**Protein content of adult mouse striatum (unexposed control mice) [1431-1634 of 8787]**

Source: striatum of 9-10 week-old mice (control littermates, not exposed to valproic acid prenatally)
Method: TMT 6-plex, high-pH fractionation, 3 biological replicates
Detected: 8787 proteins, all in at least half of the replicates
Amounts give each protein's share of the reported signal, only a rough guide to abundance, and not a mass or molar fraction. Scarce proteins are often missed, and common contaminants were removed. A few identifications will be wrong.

Olfm1, Noelin [O88998] — 0.018%
Sec23a, Protein transport protein Sec23A [Q01405] — 0.017%
Ppp1r13b, Apoptosis-stimulating of p53 protein 1 [Q62415] — 0.017%
Adam23, Disintegrin and metalloproteinase domain-containing protein 23 [Q9R1V7] — 0.017%
Vps18, Vacuolar protein sorting-associated protein 18 homolog [Q8R307] — 0.017%
Grm7, Metabotropic glutamate receptor 7 [Q68ED2] — 0.017%
Fkbp3, Peptidyl-prolyl cis-trans isomerase FKBP3 [Q62446] — 0.017%
Chl1, Neural cell adhesion molecule L1-like protein [P70232] — 0.017%
Arcn1, Coatomer subunit delta [Q5XJY5] — 0.017%
Abcb7, Iron-sulfur clusters transporter ABCB7, mitochondrial [Q61102] — 0.017%
Thumpd1, THUMP domain-containing protein 1 [Q99J36] — 0.017%
Neo1, Neogenin [P97798] — 0.017%
Elp1, Elongator complex protein 1 [Q7TT37] — 0.017%
Abce1, ATP-binding cassette sub-family E member 1 [P61222] — 0.017%
Tmod1, Tropomodulin-1 [P49813] — 0.017%
Cdh13, Cadherin-13 [Q9WTR5] — 0.017%
Nemf, Ribosome quality control complex subunit NEMF [Q8CCP0] — 0.017%
Rps11, Small ribosomal subunit protein uS17 [P62281] — 0.017%
Bag6, Large proline-rich protein BAG6 [Q9Z1R2] — 0.017%
Nisch, Nischarin [Q80TM9] — 0.017%
Pip4k2a, Phosphatidylinositol 5-phosphate 4-kinase type-2 alpha [O70172] — 0.017%
Lrrc57, Leucine-rich repeat-containing protein 57 [Q9D1G5] — 0.017%
Ube2m, NEDD8-conjugating enzyme Ubc12 [P61082] — 0.017%
Gng7, Guanine nucleotide-binding protein G(I)/G(S)/G(O) subunit gamma-7 [Q61016] — 0.017%
Plekha6, Pleckstrin homology domain-containing family A member 6 [Q7TQG1] — 0.017%
Oat, Ornithine aminotransferase, mitochondrial [P29758] — 0.017%
Dhrs1, Dehydrogenase/reductase SDR family member 1 [Q99L04] — 0.017%
Vps33b, Vacuolar protein sorting-associated protein 33B [P59016] — 0.017%
Ago2, Protein argonaute-2 [Q8CJG0] — 0.017%
Fnbp1l, Formin-binding protein 1-like [Q8K012] — 0.017%
Actr10, Actin-related protein 10 [Q9QZB7] — 0.017%
Mcu, Calcium uniporter protein, mitochondrial [Q3UMR5] — 0.017%
Cnrip1, CB1 cannabinoid receptor-interacting protein 1 [Q5M8N0] — 0.017%
Tmx2, Thioredoxin-related transmembrane protein 2 [Q9D710] — 0.017%
Tcerg1, Transcription elongation regulator 1 [Q8CGF7] — 0.017%
Pdk3, [Pyruvate dehydrogenase (acetyl-transferring)] kinase isozyme 3, mitochondrial [Q922H2] — 0.017%
Ddc, Aromatic-L-amino-acid decarboxylase [O88533] — 0.017%
Hepacam, Hepatic and glial cell adhesion molecule [Q640R3] — 0.017%
Slc6a17, Sodium-dependent neutral amino acid transporter SLC6A17 [Q8BJI1] — 0.017%
Kctd12, BTB/POZ domain-containing protein KCTD12 [Q6WVG3] — 0.017%
Pdia6, Protein disulfide-isomerase A6 [Q922R8] — 0.017%
Rab8a, Ras-related protein Rab-8A [P55258] — 0.017%
Atp6v1f, V-type proton ATPase subunit F [Q9D1K2] — 0.017%
Acy1, Aminoacylase-1 [Q99JW2] — 0.017%
Pspc1, Paraspeckle component 1 [Q8R326] — 0.017%
Dock1, Dedicator of cytokinesis protein 1 [Q8BUR4] — 0.017%
Dhx30, ATP-dependent RNA helicase DHX30 [Q99PU8] — 0.017%
Emc1, ER membrane protein complex subunit 1 [Q8C7X2] — 0.017%
Tmem30a, Cell cycle control protein 50A [Q8VEK0] — 0.017%
Pitpnm1, Membrane-associated phosphatidylinositol transfer protein 1 [O35954] — 0.017%
Nt5dc3, 5'-nucleotidase domain-containing protein 3 [Q3UHB1] — 0.017%
Cbr3, Carbonyl reductase [NADPH] 3 [Q8K354] — 0.017%
Eps15, Epidermal growth factor receptor substrate 15 [P42567] — 0.017%
Prmt1, Protein arginine N-methyltransferase 1 [Q9JIF0] — 0.017%
Diras2, GTP-binding protein Di-Ras2 [Q5PR73] — 0.017%
Aplp1, Amyloid beta precursor like protein 1 [Q03157] — 0.017%
Apeh, Acylamino-acid-releasing enzyme [Q8R146] — 0.017%
Tsg101, Tumor susceptibility gene 101 protein [Q61187] — 0.017%
Vcam1, Vascular cell adhesion protein 1 [P29533] — 0.017%
Scfd1, Sec1 family domain-containing protein 1 [Q8BRF7] — 0.017%
Ahcyl2, Putative adenosylhomocysteinase 3 [Q68FL4] — 0.017%
Lancl2, LanC-like protein 2 [Q9JJK2] — 0.017%
Scyl2, SCY1-like protein 2 [Q8CFE4] — 0.017%
Arhgef9, Rho guanine nucleotide exchange factor 9 [Q3UTH8] — 0.017%
Tom1l2, TOM1-like protein 2 [Q5SRX1] — 0.017%
Rab5a, Ras-related protein Rab-5A [Q9CQD1] — 0.017%
Fkbp15, FK506-binding protein 15 [Q6P9Q6] — 0.017%
Ahi1, Jouberin [Q8K3E5] — 0.017%
Rimbp2, RIMS-binding protein 2 [Q80U40] — 0.017%
Macroh2a2, Core histone macro-H2A.2 [Q8CCK0] — 0.017%
Rap2b, Ras-related protein Rap-2b [P61226] — 0.017%
Rpl28, Large ribosomal subunit protein eL28 [P41105] — 0.017%
Abcf2, ATP-binding cassette sub-family F member 2 [Q99LE6] — 0.017%
Me2, NAD-dependent malic enzyme, mitochondrial [Q99KE1] — 0.017%
Ndufa12, NADH dehydrogenase [ubiquinone] 1 alpha subcomplex subunit 12 [Q7TMF3] — 0.017%
Pitpnc1, Cytoplasmic phosphatidylinositol transfer protein 1 [Q8K4R4] — 0.017%
Fbxo41, F-box only protein 41 [Q6NS60] — 0.017%
Cadps2, Calcium-dependent secretion activator 2 [Q8BYR5] — 0.017%
Hectd3, E3 ubiquitin-protein ligase HECTD3 [Q3U487] — 0.017%
Pik3r4, Phosphoinositide 3-kinase regulatory subunit 4 [Q8VD65] — 0.017%
Hycc2, Hyccin 2 [Q8C729] — 0.017%
Pde4a, 3',5'-cyclic-AMP phosphodiesterase 4A [O89084] — 0.017%
Gpc1, Glypican-1 [Q9QZF2] — 0.017%
Polr2a, DNA-directed RNA polymerase II subunit RPB1 [P08775] — 0.017%
Bzw1, eIF5-mimic protein 2 [Q9CQC6] — 0.017%
Tiam1, Rho guanine nucleotide exchange factor TIAM1 [Q60610] — 0.017%
Shisa7, Protein shisa-7 [Q8C3Q5] — 0.017%
Gabarapl2, Gamma-aminobutyric acid receptor-associated protein-like 2 [P60521] — 0.017%
Ubap2l, Ubiquitin-associated protein 2-like [Q80X50] — 0.017%
Prpf19, Pre-mRNA-processing factor 19 [Q99KP6] — 0.017%
Smg1, Serine/threonine-protein kinase SMG1 [Q8BKX6] — 0.017%
Arpc5, Actin-related protein 2/3 complex subunit 5 [Q9CPW4] — 0.017%
Ube2v2, Ubiquitin-conjugating enzyme E2 variant 2 [Q9D2M8] — 0.016%
Hnrnpll, Heterogeneous nuclear ribonucleoprotein L-like [Q921F4] — 0.016%
Nwd2, NACHT and WD repeat domain-containing protein 2 [Q6P5U7] — 0.016%
Hras, GTPase HRas [Q61411] — 0.016%
Set, Protein SET [Q9EQU5] — 0.016%
Ptpra, Receptor-type tyrosine-protein phosphatase alpha [P18052] — 0.016%
Tardbp, TAR DNA-binding protein 43 [Q921F2] — 0.016%
Prkar2a, cAMP-dependent protein kinase type II-alpha regulatory subunit [P12367] — 0.016%
Arhgap39, Rho GTPase-activating protein 39 [P59281] — 0.016%
Mtch2, Mitochondrial carrier homolog 2 [Q791V5] — 0.016%
Slc25a1, Tricarboxylate transport protein, mitochondrial [Q8JZU2] — 0.016%
Nampt, Nicotinamide phosphoribosyltransferase [Q99KQ4] — 0.016%
Rnh1, Ribonuclease inhibitor [Q91VI7] — 0.016%
Eef1b, Elongation factor 1-beta [O70251] — 0.016%
Rasa3, Ras GTPase-activating protein 3 [Q60790] — 0.016%
Mtmr1, Phosphatidylinositol-3-phosphate phosphatase MTMR1 [Q9Z2C4] — 0.016%
Ist1, IST1 homolog [Q9CX00] — 0.016%
Acsf3, Malonate--CoA ligase ACSF3, mitochondrial [Q3URE1] — 0.016%
Tubb5, Tubulin beta-5 chain [P99024] — 0.016%
Rab11fip5, Rab11 family-interacting protein 5 [Q8R361] — 0.016%
Scn2b, Sodium channel regulatory subunit beta-2 [Q56A07] — 0.016%
Magi1, Membrane-associated guanylate kinase, WW and PDZ domain-containing protein 1 [Q6RHR9] — 0.016%
Scp2, Sterol carrier protein 2 [P32020] — 0.016%
Rabl6, Rab-like protein 6 [Q5U3K5] — 0.016%
Calu, Calumenin [O35887] — 0.016%
Sec22b, Vesicle-trafficking protein SEC22b [O08547] — 0.016%
Aimp1, Aminoacyl tRNA synthase complex-interacting multifunctional protein 1 [P31230] — 0.016%
Ran, GTP-binding nuclear protein Ran [P62827] — 0.016%
Plxnc1, Plexin-C1 [Q9QZC2] — 0.016%
Kcna1, Potassium voltage-gated channel subfamily A member 1 [P16388] — 0.016%
Cyfip1, Cytoplasmic FMR1-interacting protein 1 [Q7TMB8] — 0.016%
Tnpo3, Transportin-3 [Q6P2B1] — 0.016%
Fkbp5, Peptidyl-prolyl cis-trans isomerase FKBP5 [Q64378] — 0.016%
Nup98, Nuclear pore complex protein Nup98-Nup96 [Q6PFD9] — 0.016%
Psmb5, Proteasome subunit beta type-5 [O55234] — 0.016%
Alad, Delta-aminolevulinic acid dehydratase [P10518] — 0.016%
Trip12, E3 ubiquitin-protein ligase TRIP12 [G5E870] — 0.016%
Fmnl1, Formin-like protein 1 [Q9JL26] — 0.016%
Rps8, Small ribosomal subunit protein eS8 [P62242] — 0.016%
Tmem65, Transmembrane protein 65 [Q4VAE3] — 0.016%
Ube3c, Ubiquitin-protein ligase E3C [Q80U95] — 0.016%
Epn2, Epsin-2 [Q8CHU3] — 0.016%
Mdga2, MAM domain-containing glycosylphosphatidylinositol anchor protein 2 [P60755] — 0.016%
Pgp, Glycerol-3-phosphate phosphatase [Q8CHP8] — 0.016%
Cpne7, Copine-7 [Q0VE82] — 0.016%
Shroom2, Protein Shroom2 [A2ALU4] — 0.016%
Micu3, Calcium uptake protein 3, mitochondrial [Q9CTY5] — 0.016%
Akt3, RAC-gamma serine/threonine-protein kinase [Q9WUA6] — 0.016%
Mtx1, Metaxin-1 [P47802] — 0.016%
Capn5, Calpain-5 [O08688] — 0.016%
Pnn, Pinin [O35691] — 0.016%
Rasgrf1, Ras-specific guanine nucleotide-releasing factor 1 [P27671] — 0.016%
Sec16a, Protein transport protein Sec16A [E9QAT4] — 0.016%
Fnbp1, Formin-binding protein 1 [Q80TY0] — 0.016%
Myl6, Myosin light polypeptide 6 [Q60605] — 0.016%
Macroh2a1, Core histone macro-H2A.1 [Q9QZQ8] — 0.016%
Llgl1, Lethal(2) giant larvae protein homolog 1 [Q80Y17] — 0.016%
Nit2, Omega-amidase NIT2 [Q9JHW2] — 0.016%
Ap2s1, AP-2 complex subunit sigma [P62743] — 0.016%
Gbf1, Golgi-specific brefeldin A-resistance guanine nucleotide exchange factor 1 [Q6DFZ1] — 0.016%
Tp53bp1, TP53-binding protein 1 [P70399] — 0.016%
Itgb1, Integrin beta-1 [P09055] — 0.016%
Elmo2, Engulfment and cell motility protein 2 [Q8BHL5] — 0.016%
Dlgap1, Disks large-associated protein 1 [Q9D415] — 0.016%
Dip2a, Disco-interacting protein 2 homolog A [Q8BWT5] — 0.016%
Gclc, Glutamate--cysteine ligase catalytic subunit [P97494] — 0.016%
Psma5, Proteasome subunit alpha type-5 [Q9Z2U1] — 0.016%
Ppm1h, Protein phosphatase 1H [Q3UYC0] — 0.016%
Gga1, ADP-ribosylation factor-binding protein GGA1 [Q8R0H9] — 0.016%
Hnrnpa1, Heterogeneous nuclear ribonucleoprotein A1 [P49312] — 0.016%
Sfxn5, Sideroflexin-5 [Q925N0] — 0.016%
Itgav, Integrin alpha-V [P43406] — 0.016%
Syt12, Synaptotagmin-12 [Q920N7] — 0.016%
Bod1l, Biorientation of chromosomes in cell division protein 1-like 1 [E9Q6J5] — 0.016%
Begain, Brain-enriched guanylate kinase-associated protein [Q68EF6] — 0.016%
Ttc3, E3 ubiquitin-protein ligase TTC3 [O88196] — 0.016%
Exog, Nuclease EXOG, mitochondrial [Q8C163] — 0.016%
Tenm1, Teneurin-1 [Q9WTS4] — 0.016%
Pgam5, Serine/threonine-protein phosphatase PGAM5, mitochondrial [Q8BX10] — 0.016%
Sh3gl1, Endophilin-A2 [Q62419] — 0.016%
Smcr8, Guanine nucleotide exchange protein SMCR8 [Q3UMB5] — 0.016%
Chmp4b, Charged multivesicular body protein 4b [Q9D8B3] — 0.016%
Pgm3, Phosphoacetylglucosamine mutase [Q9CYR6] — 0.016%
Mctp1, Multiple C2 and transmembrane domain-containing protein 1 [E9PV86] — 0.016%
Rap1gap2, Rap1 GTPase-activating protein 2 [Q5SVL6] — 0.016%
Rcn2, Reticulocalbin-2 [Q8BP92] — 0.016%
Gsr, Glutathione reductase, mitochondrial [P47791] — 0.016%
Atad1, Outer mitochondrial transmembrane helix translocase [Q9D5T0] — 0.016%
Xrn1, 5'-3' exoribonuclease 1 [P97789] — 0.016%
Bzw2, eIF5-mimic protein 1 [Q91VK1] — 0.016%
Ctnna1, Catenin alpha-1 [P26231] — 0.016%
Snap47, Synaptosomal-associated protein 47 [Q8R570] — 0.016%
Scn4b, Sodium channel regulatory subunit beta-4 [Q7M729] — 0.016%
Brsk2, Serine/threonine-protein kinase BRSK2 [Q69Z98] — 0.016%
Hspa1b, Heat shock 70 kDa protein 1B [P17879] — 0.016%
Trappc10, Trafficking protein particle complex subunit 10 [Q3TLI0] — 0.016%
Wipf3, WAS/WASL-interacting protein family member 3 [P0C7L0] — 0.016%
Ppp1r12b, Protein phosphatase 1 regulatory subunit 12B [Q8BG95] — 0.016%
Vps33a, Vacuolar protein sorting-associated protein 33A [Q9D2N9] — 0.016%
Rpl26, Large ribosomal subunit protein uL24 [P61255] — 0.016%
Adss2, Adenylosuccinate synthetase isozyme 2 [P46664] — 0.016%
Osbpl1a, Oxysterol-binding protein-related protein 1 [Q91XL9] — 0.016%
Slc27a4, Long-chain fatty acid transport protein 4 [Q91VE0] — 0.016%
Actr3b, Actin-related protein 3B [Q641P0] — 0.016%
Prickle2, Prickle-like protein 2 [Q80Y24] — 0.016%
Mast1, Microtubule-associated serine/threonine-protein kinase 1 [Q9R1L5] — 0.016%
Ccdc177, Coiled-coil domain-containing protein 177 [Q3UHB8] — 0.016%
Slc44a1, Choline transporter-like protein 1 [Q6X893] — 0.016%
Efl1, Elongation factor-like GTPase 1 [Q8C0D5] — 0.016%
Dis3l2, DIS3-like exonuclease 2 [Q8CI75] — 0.016%
Rab12, Ras-related protein Rab-12 [P35283] — 0.016%
Unc13c, Protein unc-13 homolog C [Q8K0T7] — 0.016%